Arabidopsis thaliana UGD3, UDP-glucose 6-dehydrogenase 3

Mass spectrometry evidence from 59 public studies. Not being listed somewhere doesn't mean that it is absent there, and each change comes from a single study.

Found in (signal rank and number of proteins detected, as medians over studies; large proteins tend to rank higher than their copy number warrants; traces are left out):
• cell suspension culture [no. 200 of 4800 (1 study)]
• cultured cells [no. 520 of 3500 (3 studies, 160 to 3900)]
• root [no. 730 of 6600 (5 studies, 330 to 1700)]
• mature pollen [no. 620 of 3700 (1 study)]
• seedling [no. 670 of 3800 (17 studies, middle half 490 to 2000)]
• embryo [no. 490 of 1900 (1 study)]
• seedling (Arabidopsis thaliana with Actinacidiphila bryophytorum) [no. 600 of 2400 (1 study)]
• seedling (Arabidopsis thaliana with Actinacidiphila cocklensis) [no. 640 of 2400 (1 study)]
• leaf [no. 870 of 2700 (12 studies, middle half 550 to 1300)]
• dry seed [no. 1000 of 2800 (1 study)]
• leaf trichomes [no. 610 of 940 (1 study)]
• seed [no. 1900 of 7800 (1 study)]
• leaf epidermis [no. 1300 of 3700 (1 study)]
• shoot [no. 1600 of 4400 (5 studies, 540 to 2000)]
• leaf epidermis (Arabidopsis thaliana with Fusarium graminearum) [no. 1500 of 3600 (1 study)]
• whole plant [no. 1600 of 4600 (5 studies, 260 to 4600)]
• rosette [no. 2000 of 3800 (3 studies, 360 to 2100)]

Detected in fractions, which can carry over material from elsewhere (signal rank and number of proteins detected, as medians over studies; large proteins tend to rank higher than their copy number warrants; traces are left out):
• cell suspension culture, soluble fraction [no. 210 of 6000 (1 study)]
• pollen, mitochondria [no. 97 of 880 (1 study)]
• hypocotyl, cytosol [no. 180 of 2900 (1 study)]
• inflorescence, nuclei-enriched extract [no. 220 of 3200 (1 study)]
• seed, polysomes [no. 1400 of 6400 (1 study)]
• seed, monosomes [no. 1500 of 6300 (1 study)]
• root, plasma membrane [no. 1400 of 4800 (1 study)]

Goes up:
• 8 h high light vs normal light, in leaves of 5-week-old Arabidopsis thaliana Col-0 plants: 1.5-fold (n=4)
• imbibed (48 h) vs freshly harvested seeds, polysomal fraction, in seeds of Arabidopsis thaliana accession Col-0: 3.8-fold (n=3)
• rof1 rof2 double mutant vs wild type, both at 22 °C, in rof1 rof2 double mutant Arabidopsis thaliana seedlings vs wild-type Arabidopsis thaliana seedlings: 1.7-fold (n=3)
• lincomycin vs untreated, in gun1-102 mutant, in 6-day-old Arabidopsis thaliana gun1-102 mutant seedlings: 1.7-fold (n=3)
• nitrogen starvation vs control with nitrogen, in Arabidopsis thaliana Col-0 plants: 2.4-fold (n=4)
• nitrogen starvation vs control with nitrogen, in atg5 knockout, in Arabidopsis thaliana plants: 2-fold (n=4)
• nitrogen starvation vs control with nitrogen, in atg7 knockout, in Arabidopsis thaliana plants: 2.1-fold (n=4)
• nitrogen starvation vs control with nitrogen, in atg8 nine-gene mutant, in Arabidopsis thaliana plants: 2.2-fold (n=4)

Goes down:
• iron deficiency vs control, in rosette leaves of hydroponically grown Arabidopsis thaliana Col-0 plants: 1.6-fold (n=4)
• simultaneous copper and iron deficiency vs control, in rosette leaves of hydroponically grown Arabidopsis thaliana Col-0 plants: 1.7-fold (n=4)
• Cvi-0 vs Col-0, imbibed seeds, monosomal fraction, in seeds of Arabidopsis thaliana accession Cvi-0 vs seeds of Arabidopsis thaliana accession Col-0: 6.6-fold (n=3)
• Cvi-0 vs Col-0, imbibed seeds, polysomal fraction, in seeds of Arabidopsis thaliana accession Cvi-0 vs seeds of Arabidopsis thaliana accession Col-0: 6.6-fold (n=3)
• 24 h white light vs 0 h (etiolated), in whole seedlings of Arabidopsis thaliana Col-0 grown 3 days in the dark: 1.9-fold (n=3)
• 48 h white light vs 0 h (etiolated), in whole seedlings of Arabidopsis thaliana Col-0 grown 3 days in the dark: 1.5-fold (n=3)
• 72 h white light vs 0 h (etiolated), in whole seedlings of Arabidopsis thaliana Col-0 grown 3 days in the dark: 1.6-fold (n=3)
• 96 h white light vs 0 h (etiolated), in whole seedlings of Arabidopsis thaliana Col-0 grown 3 days in the dark: 1.6-fold (n=3)
• carbon starvation vs control with carbon, in Arabidopsis thaliana Col-0 plants: 1.5-fold (n=4)
• carbon starvation vs control with carbon, in atg5 knockout, in Arabidopsis thaliana plants: 2-fold (n=4)
• carbon starvation vs control with carbon, in atg7 knockout, in Arabidopsis thaliana plants: 2-fold (n=4)
• carbon starvation vs control with carbon, in atg8 nine-gene mutant, in Arabidopsis thaliana plants: 2-fold (n=4)

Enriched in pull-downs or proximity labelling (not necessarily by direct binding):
• m7GTP cap pull-down vs blank agarose bead control, TuMV-infected, in m7GTP cap pull-downs from whole wild-type Col-0 Arabidopsis thaliana plants vs blank agarose bead pull-downs from whole wild-type Col-0 Arabidopsis thaliana plants: quantified only in WT TuMV cap (n=2)
• m7GTP cap pull-down vs blank agarose bead control, mock-inoculated, in m7GTP cap pull-downs from whole eif4e1 knockout Arabidopsis thaliana plants vs blank agarose bead pull-downs from whole eif4e1 knockout Arabidopsis thaliana plants: quantified only in KO mock cap (n=2)
• m7GTP cap pull-down vs blank agarose bead control, TuMV-infected, in m7GTP cap pull-downs from whole eif4e1 knockout Arabidopsis thaliana plants vs blank agarose bead pull-downs from whole eif4e1 knockout Arabidopsis thaliana plants: 6.8-fold (n=2)

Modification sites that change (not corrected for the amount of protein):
• K192 ubiquitination (K-ε-GG) (Q9LF33): dexamethasone (10 µM, 6 h, VND7 induction) vs mock, in VND7-VP16-GR line, in 10-day-old Arabidopsis thaliana seedlings: quantified only in VND7 DEX (n=4)
• K351 ubiquitination (K-ε-GG) (Q9LF33): dexamethasone (10 µM, 6 h, VND7 induction) vs mock, in VND7-VP16-GR line, in 10-day-old Arabidopsis thaliana seedlings: 2.3-fold higher (n=4)
• K59 ubiquitination (K-ε-GG) (Q9LF33): dexamethasone (10 µM, 6 h, VND7 induction) vs mock, in VND7-VP16-GR line, in 10-day-old Arabidopsis thaliana seedlings: 2.4-fold higher (n=4)